Title: HexCer 41:2;O2

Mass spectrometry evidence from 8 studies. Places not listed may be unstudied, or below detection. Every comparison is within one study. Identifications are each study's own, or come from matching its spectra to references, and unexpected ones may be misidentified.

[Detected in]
cerebral cortex (Mus musculus); 2 studies
MIA PaCa-2 cells (Homo sapiens); 1 study
frontal cortex (Homo sapiens); 1 study
RCC4 cells (Homo sapiens); 1 study
brain (Mus musculus); 1 study
cerebellum (Mus musculus); 1 study
hippocampus (Mus musculus); 1 study
hypothalamus (Mus musculus); 1 study
medulla (Mus musculus); 1 study
midbrain (Mus musculus); 1 study
olfactory bulb (Mus musculus); 1 study
pons (Mus musculus); 1 study
thalamus (Mus musculus); 1 study
basal ganglia (Mus musculus); 1 study
hippocampus (Rattus norvegicus); 1 study
optic chiasm (Xenopus laevis); 1 study
optic tectum (Xenopus laevis); 1 study

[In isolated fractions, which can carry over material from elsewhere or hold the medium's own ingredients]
frontal cortex, extracellular vesicles (Homo sapiens); 1 study

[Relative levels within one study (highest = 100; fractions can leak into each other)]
Mus musculus: thalamus 100, medulla 91, pons 84, midbrain 70, down to olfactory bulb 12

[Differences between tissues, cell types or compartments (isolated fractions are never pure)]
olfactory bulb vs cerebral cortex, in brain regions of 92-week-old wild-type C57BL/6N mice: 1.9× lower (n=15)